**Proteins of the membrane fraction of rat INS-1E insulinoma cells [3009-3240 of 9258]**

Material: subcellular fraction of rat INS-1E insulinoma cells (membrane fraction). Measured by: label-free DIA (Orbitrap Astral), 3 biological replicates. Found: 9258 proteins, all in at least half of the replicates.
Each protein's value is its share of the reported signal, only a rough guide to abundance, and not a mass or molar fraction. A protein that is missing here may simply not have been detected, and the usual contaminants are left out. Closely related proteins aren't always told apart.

3009. RUN and FYVE domain-containing protein 1 (Rufy1): 33 ppm
3010. RNA polymerase II subunit A C-terminal domain phosphatase SSU72 (Ssu72): 33 ppm
3011. Sacsin molecular chaperone (Sacs): 33 ppm
3012. Glutamyl-tRNA(Gln) amidotransferase subunit B, mitochondrial (Gatb): 33 ppm
3013. Translation initiation factor eIF2B subunit delta (Eif2b4): 33 ppm
3014. Nucleolar protein 8 (Nol8): 33 ppm
3015. Probable ATP-dependent RNA helicase DHX40 (Dhx40): 33 ppm
3016. Fibrinogen-like 2 (Fgl2): 33 ppm
3017. Ubiquinone biosynthesis O-methyltransferase, mitochondrial (Coq3): 33 ppm
3018. tRNA (adenine(58)-N(1))-methyltransferase catalytic subunit TRMT61A (Trmt61a): 33 ppm
3019. UPF0729 protein C18orf32 homolog (B1WC88): 33 ppm
3020. Ethylmalonyl-CoA decarboxylase (Echdc1): 33 ppm
3021. dynamin GTPase (Dnm3): 33 ppm
3022. HMG-box containing 4 (Hmgxb4): 33 ppm
3023. Serine beta-lactamase-like protein LACTB, mitochondrial (Lactb): 33 ppm
3024. O-acyltransferase (Dgat1): 33 ppm
3025. 5'-3' exoribonuclease 1 (Xrn1): 33 ppm
3026. Endoplasmic reticulum junction formation protein lunapark (Lnpk): 33 ppm
3027. WW domain-containing oxidoreductase (AABR07043897.1): 33 ppm
3028. Pre-mRNA-splicing factor 38B (Prpf38a): 33 ppm
3029. Integrator complex subunit 14 (Ints14): 33 ppm
3030. UPF0669 protein C6orf120 homolog (Q6AY64): 33 ppm
3031. Calmodulin-regulated spectrin-associated protein 2 (Camsap2): 33 ppm
3032. Importin subunit alpha (Kpna3): 33 ppm
3033. Cell cycle control protein (Tmem30a): 33 ppm
3034. GC-rich sequence DNA-binding factor 2 (Gcfc2): 33 ppm
3035. Threonine synthase-like 1 (Thnsl1): 33 ppm
3036. Rab11 family-interacting protein 1 (Rab11fip1): 33 ppm
3037. Neuronal pentraxin receptor (Nptxr): 32 ppm
3038. Epithelial splicing regulatory protein 1 (Esrp1): 32 ppm
3039. CD166 antigen (Alcam): 32 ppm
3040. Haloacid dehalogenase-like hydrolase domain-containing protein 3 (Hdhd3): 32 ppm
3041. 2-oxoadipate dehydrogenase complex component E1 (Dhtkd1): 32 ppm
3042. Importin subunit alpha (Kpna2): 32 ppm
3043. N(4)-(Beta-N-acetylglucosaminyl)-L-asparaginase (Aga): 32 ppm
3044. Retinoid X receptor beta (Rxrb): 32 ppm
3045. Proteasome activator complex subunit 3 (G6pc1): 32 ppm
3046. Thioredoxin domain containing 11 (Txndc11): 32 ppm
3047. Ubiquitin carboxyl-terminal hydrolase 30 (Usp30): 32 ppm
3048. Platelet-derived growth factor receptor-like protein (Pdgfrl): 32 ppm
3049. Proline-rich coiled-coil 2B (Prrc2b): 32 ppm
3050. Leucine-rich repeat flightless-interacting protein 2 (Lrrfip2): 32 ppm
3051. Transcription factor MafA (Mafa): 32 ppm
3052. Netrin receptor UNC5C (Unc5c): 32 ppm
3053. Condensin complex subunit 2 (Ncaph): 32 ppm
3054. Solute carrier family 66 member 2 (Slc66a2): 32 ppm
3055. Sodium/hydrogen exchanger (Slc9a7): 32 ppm
3056. Transcription initiation factor TFIID subunit 9 (Taf9): 32 ppm
3057. Coiled-coil domain containing 137 (Ccdc137): 32 ppm
3058. G protein-coupled receptor kinase (Grk6): 32 ppm
3059. Gem (nuclear organelle) associated protein 4 (Gemin4): 32 ppm
3060. Myocyte-specific enhancer factor 2D (Mef2d): 32 ppm
3061. Mitochondrial inner membrane m-AAA protease component paraplegin (Spg7): 32 ppm
3062. Transcription initiation factor TFIID subunit 6 (Taf6): 32 ppm
3063. Alpha-ketoglutarate-dependent dioxygenase FTO (Fto): 32 ppm
3064. Cadherin-4 (Cdh4): 32 ppm
3065. Structural maintenance of chromosomes protein 6 (Smc6): 32 ppm
3066. Nucleolar complex protein 4 homolog (Noc4l): 32 ppm
3067. Translation machinery-associated protein 16 (Tma16): 32 ppm
3068. Aminoacyl tRNA synthase complex-interacting multifunctional protein 2 (Aimp2): 32 ppm
3069. Glutathione S-transferase LANCL1 (Lancl1): 32 ppm
3070. Elongin-A (Eloa): 32 ppm
3071. Zinc finger protein with KRAB and SCAN domains 1 (Zkscan1): 32 ppm
3072. A-kinase anchor protein 13 (Akap13): 32 ppm
3073. non-specific serine/threonine protein kinase (Taok2): 32 ppm
3074. MRG domain binding protein (Mrgbp): 32 ppm
3075. Mothers against decapentaplegic homolog 2 (Smad2): 32 ppm
3076. 5'-AMP-activated protein kinase subunit beta-1 (Prkab1): 32 ppm
3077. Microfibrillar-associated protein 1A (Mfap1a): 32 ppm
3078. Sushi domain containing 2 (Susd2): 32 ppm
3079. Intracellular hyaluronan-binding protein 4 (Habp4): 32 ppm
3080. MAP/microtubule affinity-regulating kinase 3 (Mark3): 32 ppm
3081. Vascular endothelial zinc finger 1 (Vezf1): 32 ppm
3082. Leucine rich repeat containing 47 (Lrrc47): 32 ppm
3083. G/T mismatch-specific thymine DNA glycosylase (Tdg): 32 ppm
3084. RAS related 2 (Rras2): 32 ppm
3085. cAMP and cAMP-inhibited cGMP 3',5'-cyclic phosphodiesterase 10A (Pde10a): 32 ppm
3086. Evolutionarily conserved signaling intermediate in Toll pathway, mitochondrial (Ecsit): 32 ppm
3087. Carbohydrate sulfotransferase 11 (Chst11): 32 ppm
3088. Coiled-coil domain-containing protein 134 (Ccdc134): 32 ppm
3089. Mannosyltransferase (Alg12): 32 ppm
3090. Guanine nucleotide-binding protein subunit alpha-12 (Gna12): 32 ppm
3091. E3 ubiquitin-protein ligase UBR5 (Ubr5): 32 ppm
3092. Voltage-dependent L-type calcium channel subunit beta-3 (Cacnb3): 32 ppm
3093. Tryptophan--tRNA ligase, cytoplasmic (Wars1): 32 ppm
3094. Plastin-3 (Pls3): 32 ppm
3095. Proteasome subunit beta type-6 (Psmb6): 31 ppm
3096. Replication protein A subunit (Rpa1): 31 ppm
3097. Junction plakoglobin (Jup): 31 ppm
3098. Protein-serine O-palmitoleoyltransferase porcupine (Porcn): 31 ppm
3099. UDP-N-acetylglucosamine--dolichyl-phosphate N-acetylglucosaminephosphotransferase (Dpagt1): 31 ppm
3100. dynamin GTPase (Dnm1): 31 ppm
3101. Phenazine biosynthesis-like protein domain containing 2 (Pbld2): 31 ppm
3102. RUN and FYVE domain containing 3 (Rufy3): 31 ppm
3103. Sepiapterin reductase (Spr): 31 ppm
3104. UDP-N-acetylglucosamine transporter (Slc35a3): 31 ppm
3105. 10-formyltetrahydrofolate dehydrogenase (Aldh1l2): 31 ppm
3106. Bifunctional FAD diphosphatase/FAD synthase (Flad1): 31 ppm
3107. Ubiquinone biosynthesis protein COQ4 homolog, mitochondrial (Coq4): 31 ppm
3108. Thioredoxin (Txn): 31 ppm
3109. Protein RRP5 homolog (Pdcd11): 31 ppm
3110. Peroxisomal biogenesis factor 11 beta (Pex11b): 31 ppm
3111. Pleckstrin homology-like domain, family B, member 2 (Phldb2): 31 ppm
3112. Matrilin 2 (Matn2): 31 ppm
3113. Endosomal transmembrane epsin interactor 2 (Entrep2): 31 ppm
3114. Ergosterol biosynthesis 28 homolog (Erg28): 31 ppm
3115. Single-stranded DNA binding protein 2 (Ssbp2): 31 ppm
3116. Multiple myeloma tumor-associated protein 2 homolog (Mmtag2): 31 ppm
3117. [histone H3]-lysine(4) N-methyltransferase (Setd1b): 31 ppm
3118. DDB1- and CUL4-associated factor 7 (Dcaf7): 31 ppm
3119. DnaJ heat shock protein family (Hsp40) member C21 (Dnajc21): 31 ppm
3120. Protein phosphatase 1, regulatory subunit 8 (Ppp1r8): 31 ppm
3121. Receptor-binding cancer antigen expressed on SiSo cells (Ebag9): 31 ppm
3122. ADAM metallopeptidase domain 22 (Adam22): 31 ppm
3123. Regulator of microtubule dynamics protein 3 (Rmdn3): 31 ppm
3124. Type 1 phosphatidylinositol 4,5-bisphosphate 4-phosphatase (Pip4p1): 31 ppm
3125. Casein kinase II subunit alpha (Csnk2a2): 31 ppm
3126. Nitric oxide associated 1 (Noa1): 31 ppm
3127. Ras-related protein Rab-23 (Rab23): 31 ppm
3128. Protein deacetylase HDAC6 (Hdac6): 31 ppm
3129. Actin-related protein 2/3 complex subunit 3 (Arpc3): 31 ppm
3130. Mitochondrial glutathione transporter SLC25A40 (Slc25a40): 31 ppm
3131. Rho GTPase-activating protein 12 (Arhgap12): 31 ppm
3132. Selenoprotein K (Selenok): 31 ppm
3133. Karyopherin subunit alpha 4 (Kpna4): 31 ppm
3134. Discs large MAGUK scaffold protein 3 (Dlg3): 31 ppm
3135. Proteasome activator complex subunit 4 (Psme4): 31 ppm
3136. Actin-related protein 2 (Actr2): 30 ppm
3137. Cytochrome c oxidase subunit 5A, mitochondrial (Cox5a): 30 ppm
3138. Probable ATP-dependent RNA helicase DDX52 (Ddx52): 30 ppm
3139. Jade family PHD finger 3 (Jade3): 30 ppm
3140. Peroxisomal ATPase PEX1 (Pex1): 30 ppm
3141. G protein-coupled receptor associated sorting protein 1 (Gprasp1): 30 ppm
3142. non-specific serine/threonine protein kinase (Csnk1g1): 30 ppm
3143. Telomerase RNA component interacting RNase (Trir): 30 ppm
3144. NADH dehydrogenase [ubiquinone] 1 beta subcomplex subunit 1 (Ndufb1): 30 ppm
3145. Serine/arginine-rich splicing factor 6 (Srsf6): 30 ppm
3146. BAG family molecular chaperone regulator 5 (Bag5): 30 ppm
3147. Armadillo repeat-containing X-linked protein 1 (Armcx1): 30 ppm
3148. Embigin (Emb): 30 ppm
3149. Ubiquitin-conjugating enzyme E2, J1 (Ube2j1): 30 ppm
3150. Nuclear receptor subfamily 2 group F member 6 (Nr2f6): 30 ppm
3151. Methylthioribose-1-phosphate isomerase (Mri1): 30 ppm
3152. Tumor necrosis factor alpha-induced protein 8-like protein 1 (Tnfaip8l1): 30 ppm
3153. Proliferation-associated SNF2-like protein (Hells): 30 ppm
3154. Vacuolar protein sorting 13 homolog D (Vps13d): 30 ppm
3155. Peptidyl-prolyl cis-trans isomerase (Ppih): 30 ppm
3156. Casein kinase I isoform gamma-3 (Csnk1g3): 30 ppm
3157. MPN domain-containing protein (Mpnd): 30 ppm
3158. Corrinoid adenosyltransferase MMAB (Mmab): 30 ppm
3159. Calcineurin B homologous protein 1 (Chp1): 30 ppm
3160. Phospholipid hydroperoxide glutathione peroxidase (Gpx4): 30 ppm
3161. COMM domain containing 4 (Commd4): 30 ppm
3162. G-protein coupled receptor family C group 5 member C (Gprc5c): 30 ppm
3163. Inhibitor of growth protein (Ing4): 30 ppm
3164. Nucleoside-triphosphatase, cancer-related (Ntpcr): 30 ppm
3165. E3 ubiquitin-protein ligase CHIP (Stub1): 30 ppm
3166. Histone-lysine N-methyltransferase, H3 lysine-36 specific (Nsd1): 30 ppm
3167. Oxysterol-binding protein (Osbpl11): 30 ppm
3168. Neuronal pentraxin-1 (Nptx1): 30 ppm
3169. Stathmin (Stmn3): 30 ppm
3170. Family with sequence similarity 120 member B (Fam120b): 30 ppm
3171. Immunoglobulin superfamily member 8 (Igsf8): 30 ppm
3172. asparagine--tRNA ligase (Nars2): 30 ppm
3173. Thy-1 membrane glycoprotein (Thy1): 30 ppm
3174. WD repeat-containing protein 91 (Wdr91): 30 ppm
3175. CWC25 spliceosome-associated protein homolog (Cwc25): 30 ppm
3176. PIH1 domain-containing protein 1 (Pih1d1): 30 ppm
3177. Coiled-coil domain-containing protein 86 (Ccdc86): 30 ppm
3178. Euchromatic histone lysine methyltransferase 2 (Ehmt2): 30 ppm
3179. COP9 signalosome complex subunit 6 (Cops6): 30 ppm
3180. Malignant T-cell-amplified sequence 1 (Mcts1): 30 ppm
3181. Alanine--tRNA ligase, mitochondrial (Aars2): 30 ppm
3182. Transmembrane protein 238 (Tmem190): 30 ppm
3183. Ribosomal protein S6 kinase (Rps6ka4): 30 ppm
3184. Syntaxin-6 (Stx6): 30 ppm
3185. Leucine-rich repeat-containing protein 4B (Lrrc4b): 30 ppm
3186. Large ribosomal subunit protein bL35m (Mrpl35): 29 ppm
3187. Similar to human chromosome 11 open reading frame 98 (C1h11orf98): 29 ppm
3188. Xylosyltransferase 1 (Xylt1): 29 ppm
3189. FXYD domain-containing ion transport regulator 6 (Fxyd6): 29 ppm
3190. NADPH-dependent 3-demethoxyubiquinone 3-hydroxylase, mitochondrial (Coq7): 29 ppm
3191. Collagen alpha-2(VI) chain (Col6a2): 29 ppm
3192. Adenylate cyclase type 6 (Adcy6): 29 ppm
3193. Adenylosuccinate synthetase isozyme 2 (Adss2): 29 ppm
3194. Zinc finger MYM-type containing 4 (Zmym4): 29 ppm
3195. ADP-ribosylation factor 6 (Arf6): 29 ppm
3196. 5-formyltetrahydrofolate cyclo-ligase (Mthfs): 29 ppm
3197. Formylglycine-generating enzyme (Sumf1): 29 ppm
3198. Active regulator of SIRT1 (Rps19bp1): 29 ppm
3199. Zinc finger and BTB domain containing 10 (Zbtb10): 29 ppm
3200. Very low-density lipoprotein receptor (Vldlr): 29 ppm
3201. ATP-dependent (S)-NAD(P)H-hydrate dehydratase (Naxd): 29 ppm
3202. Probable ATP-dependent RNA helicase DDX20 (Ddx20): 29 ppm
3203. Complement component receptor 1-like protein (Cr1l): 29 ppm
3204. Serine--tRNA ligase, cytoplasmic (Sars1): 29 ppm
3205. Occludin (Ocln): 29 ppm
3206. Condensin-2 complex subunit H2 (Ncaph2): 29 ppm
3207. Bax inhibitor 1 (Tmbim6): 29 ppm
3208. Calcium/calmodulin dependent serine protein kinase (Cask): 29 ppm
3209. Ubiquitin-conjugating enzyme E2G 2 (Ube2g2): 29 ppm
3210. Cordon-bleu WH2 repeat protein (Cobl): 29 ppm
3211. (3R)-3-hydroxyacyl-CoA dehydrogenase (Hsd17b8): 29 ppm
3212. Elongator complex protein 3 (Elp3): 29 ppm
3213. alpha-1,6-mannosyl-glycoprotein 6-beta-N-acetylglucosaminyltransferase (Mgat5b): 29 ppm
3214. Spindlin-1-like (Spin1): 29 ppm
3215. Conserved oligomeric Golgi complex subunit 2 (Cog2): 29 ppm
3216. Ras-related GTP-binding protein (Rragc): 29 ppm
3217. DnaJ homolog subfamily C member 5 (Dnajc5): 29 ppm
3218. Transmembrane protein 209 (Tmem209): 29 ppm
3219. Family with sequence similarity 98, member C (Fam98c): 29 ppm
3220. Zinc finger protein 24 (Znf24): 29 ppm
3221. Protein phosphatase 4, regulatory subunit 2 (Ppp4r2): 29 ppm
3222. Acyl-coenzyme A oxidase (Acox3): 29 ppm
3223. Trafficking protein particle complex subunit 2-like protein (Trappc2l): 29 ppm
3224. Mediator of RNA polymerase II transcription subunit 6 (Med6): 29 ppm
3225. Proline rich protein 2-like 1 (Prp2l1): 29 ppm
3226. Phenylalanine--tRNA ligase alpha subunit (Farsa): 29 ppm
3227. Protein wntless homolog (Wls): 29 ppm
3228. SURP and G patch domain containing 1 (Sugp1): 29 ppm
3229. Desmocollin 2 (Dsc2): 29 ppm
3230. alpha-1,2-Mannosidase (Man1a2): 29 ppm
3231. Tudor domain-containing protein 3 (Tdrd3): 29 ppm
3232. Parkinson disease protein 7 homolog (Park7): 29 ppm
3233. ELAV-like protein 4 (Elavl4): 29 ppm
3234. Cell adhesion molecule 1 (Cadm1): 29 ppm
3235. Mitochondrial adenyl nucleotide antiporter SLC25A23 (Slc25a23): 29 ppm
3236. PHD finger-like domain-containing protein 5A (Phf5a): 29 ppm
3237. WD repeat domain 20 (Wdr20): 29 ppm
3238. Protein dispatched homolog 2 (Disp2): 29 ppm
3239. Protein phosphatase 4, regulatory subunit 3B (Ppp4r3b): 29 ppm
3240. Myosin regulatory light chain 12B (Myl12b): 28 ppm